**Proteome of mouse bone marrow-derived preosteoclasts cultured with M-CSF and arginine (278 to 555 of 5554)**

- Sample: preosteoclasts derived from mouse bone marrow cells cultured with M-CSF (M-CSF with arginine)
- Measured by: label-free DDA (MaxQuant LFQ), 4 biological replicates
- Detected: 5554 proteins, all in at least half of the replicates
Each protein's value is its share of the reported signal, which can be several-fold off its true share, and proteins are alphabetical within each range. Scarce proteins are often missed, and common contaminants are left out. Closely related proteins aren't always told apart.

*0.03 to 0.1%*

| Gene name | Description |
| --- | --- |
| Abhd12 | Lysophosphatidylserine lipase ABHD12 |
| Acaa1a/Acaa1b | 3-ketoacyl-CoA thiolase A, peroxisomal |
| Acaa2 | 3-ketoacyl-CoA thiolase, mitochondrial |
| Acads | Short-chain specific acyl-CoA dehydrogenase, mitochondrial |
| Acat1 | Acetyl-CoA acetyltransferase, mitochondrial |
| Actn1 | Alpha-actinin-1 |
| Adgre1 | Adhesion G protein-coupled receptor E1 |
| Akr1b10 | aldose reductase |
| Akr1b8 | Aldose reductase-related protein 2 |
| Alox5ap | Arachidonate 5-lipoxygenase-activating protein |
| Ank1 | Ankyrin-1 |
| Anp32a | Acidic leucine-rich nuclear phosphoprotein 32 family member A |
| Ap2b1 | AP-2 complex subunit beta |
| Ap2m1 | AP-2 complex subunit mu |
| Ap3b1 | AP-3 complex subunit beta-1 |
| Ap3d1 | AP-3 complex subunit delta-1 |
| Apoe | Apolipoprotein E |
| Aprt | Adenine phosphoribosyltransferase |
| Arcn1 | Coatomer subunit delta |
| Arf1/Arf3 | ADP-ribosylation factor 1 |
| Atp2a2 | Sarcoplasmic/endoplasmic reticulum calcium ATPase 2 |
| Atp2b1 | Plasma membrane calcium-transporting ATPase 1 |
| Atp5pd | ATP synthase peripheral stalk subunit d, mitochondrial |
| Atp5po | ATP synthase peripheral stalk subunit OSCP, mitochondrial |
| Atp6v0d1 | V-type proton ATPase subunit d 1 |
| Atp6v1c1 | V-type proton ATPase subunit C 1 |
| Atp6v1e1 | V-type proton ATPase subunit E 1 |
| Atp6v1h | V-type proton ATPase subunit H |
| C3 | Complement C3 |
| Ca1 | Carbonic anhydrase 1 |
| Cad | Multifunctional protein CAD |
| Cand1 | Cullin-associated NEDD8-dissociated protein 1 |
| Capn1 | Calpain-1 catalytic subunit |
| Capn2 | Calpain-2 catalytic subunit |
| Capza1 | F-actin-capping protein subunit alpha-1 |
| Cbr2 | Carbonyl reductase [NADPH] 2 |
| Cd180 | CD180 antigen |
| Cd36 | Platelet glycoprotein 4 |
| Clic1 | Chloride intracellular channel protein 1 |
| Cmpk1 | UMP-CMP kinase |
| Copb1 | Coatomer subunit beta |
| Copb2 | Coatomer subunit beta' |
| Copg1 | Coatomer subunit gamma-1 |
| Coro1b | Coronin-1B |
| Coro1c | Coronin-1C |
| Coro7 | Coronin-7 |
| Cox4i1 | Cytochrome c oxidase subunit 4 isoform 1, mitochondrial |
| Cox5b | Cytochrome c oxidase subunit 5B, mitochondrial |
| Cstb | Cystatin-B |
| Ctsg | Cathepsin G |
| Ctsz | Cathepsin Z |
| Cyb5r3 | NADH-cytochrome b5 reductase 3 |
| Cyrib | CYFIP-related Rac1 interactor B |
| Ddb1 | DNA damage-binding protein 1 |
| Ddost | Dolichyl-diphosphooligosaccharide--protein glycosyltransferase 48 kDa subunit |
| Ddx39b | Spliceosome RNA helicase Ddx39b |
| Ddx3x/D1Pas1 | ATP-dependent RNA helicase DDX3X |
| Dhx15 | ATP-dependent RNA helicase DHX15 |
| Dld | Dihydrolipoyl dehydrogenase, mitochondrial |
| Dlst | Dihydrolipoyllysine-residue succinyltransferase component of 2-oxoglutarate dehydrogenase complex, mitochondrial |
| Dnajc13 | DnaJ heat shock protein family (Hsp40) member C13 |
| Dnm2 | Dynamin-2 |
| Dock8 | Dedicator of cytokinesis protein 8 |
| Dstn | Destrin |
| Eea1 | Early endosome antigen 1 |
| Eef1d | Elongation factor 1-delta |
| Eftud2 | 116 kDa U5 small nuclear ribonucleoprotein component |
| Eif2s1 | Eukaryotic translation initiation factor 2 subunit 1 |
| Eif2s3x/Eif2s3y | Eukaryotic translation initiation factor 2 subunit 3, X-linked |
| Eif3b | Eukaryotic translation initiation factor 3 subunit B |
| Eif3c | Eukaryotic translation initiation factor 3 subunit C |
| Eif3l | Eukaryotic translation initiation factor 3 subunit L |
| Eif4a3 | Eukaryotic initiation factor 4A-III |
| Eif5a | Eukaryotic translation initiation factor 5A-1 |
| Elmo1 | Engulfment and cell motility protein 1 |
| Erp29 | Endoplasmic reticulum resident protein 29 |
| Fdps | Farnesyl pyrophosphate synthase |
| Fmnl1 | Formin-like protein 1 |
| Ftl1 | Ferritin light chain 1 |
| Gclm | Glutamate--cysteine ligase regulatory subunit |
| Gda | Guanine deaminase |
| Glg1 | Golgi apparatus protein 1 |
| Gm2a | Ganglioside GM2 activator |
| Gnpda1 | Glucosamine-6-phosphate deaminase 1 |
| Got1 | Aspartate aminotransferase, cytoplasmic |
| Gpnmb | Transmembrane glycoprotein NMB |
| Grn | Progranulin |
| Gsr | Glutathione reductase, mitochondrial |
| Gsto1 | Glutathione S-transferase omega-1 |
| Gusb | Beta-glucuronidase |
| Gvin1 | GTPase, very large interferon inducible 1 |
| H1-1 | Histone H1.1 |
| H1-3 | Histone H1.3 |
| H1-4 | Histone H1.4 |
| H2az2/H2az1 | Histone H2A.V |
| Hadhb | Trifunctional enzyme subunit beta, mitochondrial |
| Hk1 | Hexokinase-1 |
| Hk2 | Hexokinase-2 |
| Hmgb2 | High mobility group protein B2 |
| Hnrnpa0 | Heterogeneous nuclear ribonucleoprotein A0 |
| Hnrnpd | Heterogeneous nuclear ribonucleoprotein D0 |
| Hnrnpl | Heterogeneous nuclear ribonucleoprotein L |
| Hnrnpm | Heterogeneous nuclear ribonucleoprotein M |
| Hnrnpu | Heterogeneous nuclear ribonucleoprotein U |
| Hnrnpul2 | Heterogeneous nuclear ribonucleoprotein U-like protein 2 |
| Hp1bp3 | Heterochromatin protein 1-binding protein 3 |
| Hprt1 | Hypoxanthine-guanine phosphoribosyltransferase |
| Hsd17b10 | 3-hydroxyacyl-CoA dehydrogenase type-2 |
| Hsd17b12 | Very-long-chain 3-oxoacyl-CoA reductase |
| Hsd17b4 | Peroxisomal multifunctional enzyme type 2 |
| Hspe1 | 10 kDa heat shock protein, mitochondrial |
| Iars1 | Isoleucine--tRNA ligase, cytoplasmic |
| Idh2 | Isocitrate dehydrogenase [NADP], mitochondrial |
| Ifi204 |  |
| Immt | MICOS complex subunit Mic60 |
| Inpp5d | Phosphatidylinositol 3,4,5-trisphosphate 5-phosphatase 1 |
| Lars1 | Leucine--tRNA ligase, cytoplasmic |
| Lipa | Lysosomal acid lipase/cholesteryl ester hydrolase |
| Lrpprc | Leucine-rich PPR motif-containing protein, mitochondrial |
| Lrrc59 | Leucine-rich repeat-containing protein 59 |
| Lyn | Tyrosine-protein kinase Lyn |
| Man2b1 | Lysosomal alpha-mannosidase |
| Manf | Mesencephalic astrocyte-derived neurotrophic factor |
| Mapk3 | Mitogen-activated protein kinase 3 |
| Mdh1 | Malate dehydrogenase, cytoplasmic |
| Mpeg1 | Macrophage-expressed gene 1 protein |
| Mtco2 | Cytochrome c oxidase subunit 2 |
| Mthfd1 | C-1-tetrahydrofolate synthase, cytoplasmic |
| Mtx2 | Metaxin-2 |
| Mybbp1a | Myb-binding protein 1A |
| Myo1c | Unconventional myosin-Ic |
| Myo1g | Unconventional myosin-Ig |
| Myo5a | Unconventional myosin-Va |
| Naglu | Alpha-N-acetylglucosaminidase |
| Nars1 | Asparagine--tRNA ligase, cytoplasmic |
| Nceh1 | Neutral cholesterol ester hydrolase 1 |
| Ncf1 | Neutrophil cytosol factor 1 |
| Niban1 | Protein Niban 1 |
| Niban2 | Protein Niban 2 |
| Nnt | NAD(P) transhydrogenase, mitochondrial |
| Nono | Non-POU domain-containing octamer-binding protein |
| Nop56 | Nucleolar protein 56 |
| Npc2 | NPC intracellular cholesterol transporter 2 |
| Npepps | Puromycin-sensitive aminopeptidase |
| Nsf | Vesicle-fusing ATPase |
| Numa1 | Nuclear mitotic apparatus protein 1 |
| Ostf1 | Osteoclast-stimulating factor 1 |
| Oxct1 | Succinyl-CoA:3-ketoacid coenzyme A transferase 1, mitochondrial |
| Park7 | Parkinson disease protein 7 homolog |
| Parp1 | Poly [ADP-ribose] polymerase |
| Pcna | Proliferating cell nuclear antigen |
| Pepd | Xaa-Pro dipeptidase |
| Pgls | 6-phosphogluconolactonase |
| Phb2 | Prohibitin-2 |
| Phgdh | D-3-phosphoglycerate dehydrogenase |
| Plcg2 | 1-phosphatidylinositol 4,5-bisphosphate phosphodiesterase gamma-2 |
| Pld4 | 5'-3' exonuclease PLD4 |
| Plxnb2 | Plexin-B2 |
| Ppib | Peptidyl-prolyl cis-trans isomerase B |
| Ppp1ca | Serine/threonine-protein phosphatase PP1-alpha catalytic subunit |
| Prep | Prolyl endopeptidase |
| Prg2 | Bone marrow proteoglycan |
| Prkcd | Protein kinase C delta type |
| Psma1 | Proteasome subunit alpha type-1 |
| Psma3 | Proteasome subunit alpha type-3 |
| Psma4 | Proteasome subunit alpha type-4 |
| Psma5 | Proteasome subunit alpha type-5 |
| Psma6 | Proteasome subunit alpha type-6 |
| Psma7 | Proteasome subunit alpha type-7 |
| Psmc2 | 26S proteasome regulatory subunit 7 |
| Psmc3 | 26S proteasome regulatory subunit 6A |
| Psmc4 | 26S proteasome regulatory subunit 6B |
| Psmc5 | 26S proteasome regulatory subunit 8 |
| Psmc6 | 26S proteasome regulatory subunit 10B |
| Psmd1 | 26S proteasome non-ATPase regulatory subunit 1 |
| Psmd11 | 26S proteasome non-ATPase regulatory subunit 11 |
| Psmd13 | 26S proteasome non-ATPase regulatory subunit 13 |
| Psmd2 | 26S proteasome non-ATPase regulatory subunit 2 |
| Psmd3 | 26S proteasome non-ATPase regulatory subunit 3 |
| Psmd6 | 26S proteasome non-ATPase regulatory subunit 6 |
| Psme2 | Proteasome activator complex subunit 2 |
| Ptbp1 | Polypyrimidine tract-binding protein 1 |
| Ptma | Prothymosin alpha |
| Pycard | Apoptosis-associated speck-like protein containing a CARD |
| Qars1 | Glutamine--tRNA ligase |
| Rab14 | Ras-related protein Rab-14 |
| Rab5c | Ras-related protein Rab-5C |
| Rab6a/Rab6b | Ras-related protein Rab-6A |
| Rab7a | Ras-related protein Rab-7a |
| Rap1b | Ras-related protein Rap-1b |
| Rars1 | Arginine--tRNA ligase, cytoplasmic |
| Rhoa | Transforming protein RhoA |
| Rnpep | Aminopeptidase B |
| Rpl11 | Large ribosomal subunit protein uL5 |
| Rpl12 | Large ribosomal subunit protein uL11 |
| Rpl14 | Large ribosomal subunit protein eL14 |
| Rpl15 | Large ribosomal subunit protein eL15 |
| Rpl17 | Large ribosomal subunit protein uL22 |
| Rpl18 | Large ribosomal subunit protein eL18 |
| Rpl18a | Large ribosomal subunit protein eL20 |
| Rpl21 | Large ribosomal subunit protein eL21 |
| Rpl22 | Large ribosomal subunit protein eL22 |
| Rpl23a | Large ribosomal subunit protein uL23 |
| Rpl26 | Large ribosomal subunit protein uL24 |
| Rpl28 | Large ribosomal subunit protein eL28 |
| Rpl31 | Large ribosomal subunit protein eL31 |
| Rpl32 | Large ribosomal subunit protein eL32 |
| Rpl35 | Large ribosomal subunit protein uL29 |
| Rpl35a | Large ribosomal subunit protein eL33 |
| Rpl5 | Large ribosomal subunit protein uL18 |
| Rpl9 | Large ribosomal subunit protein uL6 |
| Rplp1 | Large ribosomal subunit protein P1 |
| Rplp2 | Large ribosomal subunit protein P2 |
| Rps14 | Small ribosomal subunit protein uS11 |
| Rps15a | Small ribosomal subunit protein uS8 |
| Rps17 | Small ribosomal subunit protein eS17 |
| Rps19 | Small ribosomal subunit protein eS19 |
| Rps20 | Small ribosomal subunit protein uS10 |
| Rps23 | Small ribosomal subunit protein uS12 |
| Rps25 | Small ribosomal subunit protein eS25 |
| Rps5 | Small ribosomal subunit protein uS7 |
| Rps6 | Small ribosomal subunit protein eS6 |
| Rps6ka1 | Ribosomal protein S6 kinase alpha-1 |
| Rps8 | Small ribosomal subunit protein eS8 |
| Rpsa | Small ribosomal subunit protein uS2 |
| S100a8 | Protein S100-A8 |
| Scp2 | Sterol carrier protein 2 |
| Sdha | Succinate dehydrogenase [ubiquinone] flavoprotein subunit, mitochondrial |
| Serpinb1a | Leukocyte elastase inhibitor A |
| Set | Protein SET |
| Sf3b3 | Splicing factor 3B subunit 3 |
| Sfpq | Splicing factor, proline- and glutamine-rich |
| Sh3bgrl3 | SH3 domain-binding glutamic acid-rich-like protein 3 |
| Shmt2 | Serine hydroxymethyltransferase, mitochondrial |
| Slc25a11 | Mitochondrial 2-oxoglutarate/malate carrier protein |
| Slc3a2 | Amino acid transporter heavy chain SLC3A2 |
| Smc1a | Structural maintenance of chromosomes protein 1A |
| Snx2 | Sorting nexin-2 |
| Snx5 | Sorting nexin-5 |
| Sptan1 | Spectrin alpha chain, non-erythrocytic 1 |
| Sptb | Spectrin beta chain, erythrocytic |
| Sptbn1 | Spectrin beta chain, non-erythrocytic 1 |
| Ssb | Lupus La protein homolog |
| Stab1 | Stabilin-1 |
| Stat1 | Signal transducer and activator of transcription 1 |
| Stom | Stomatin |
| Syk | Tyrosine-protein kinase SYK |
| Syncrip | Heterogeneous nuclear ribonucleoprotein Q |
| Tagln2 | Transgelin-2 |
| Tapbp | Tapasin |
| Tcirg1 | V-type proton ATPase subunit a |
| Tmed10 | Transmembrane emp24 domain-containing protein 10 |
| Tpm4 | Tropomyosin alpha-4 chain |
| Tpp2 | Tripeptidyl-peptidase 2 |
| Tpr | Nucleoprotein TPR |
| Tpt1 | Translationally-controlled tumor protein |
| Tufm | Elongation factor Tu, mitochondrial |
| Twf1 | Twinfilin-1 |
| Twf2 | Twinfilin-2 |
| Txn | Thioredoxin |
| Txnrd1 | Thioredoxin reductase 1, cytoplasmic |
| Ube2l3 | Ubiquitin-conjugating enzyme E2 L3 |
| Ubr4 | E3 ubiquitin-protein ligase UBR4 |
| Ugt1a7 | UDP-glucuronosyltransferase 1A7 |
| Uqcrc1 | Cytochrome b-c1 complex subunit 1, mitochondrial |
| Uqcrc2 | Cytochrome b-c1 complex subunit 2, mitochondrial |
| Usp5 | Ubiquitin carboxyl-terminal hydrolase 5 |
| Usp9x | Ubiquitin carboxyl-terminal hydrolase 9X |
| Vars1 | Valine--tRNA ligase |
| Vav1 | Proto-oncogene vav |
| Vps13c | Intermembrane lipid transfer protein VPS13C |
| Vps26a | Vacuolar protein sorting-associated protein 26A |
| Vps29 | Vacuolar protein sorting-associated protein 29 |
| Vta1 | Vacuolar protein sorting-associated protein VTA1 homolog |
| Xdh | Xanthine dehydrogenase/oxidase |
| Xpo1 | Exportin-1 |
| Ywhah | 14-3-3 protein eta |
| Ywhaq | 14-3-3 protein theta |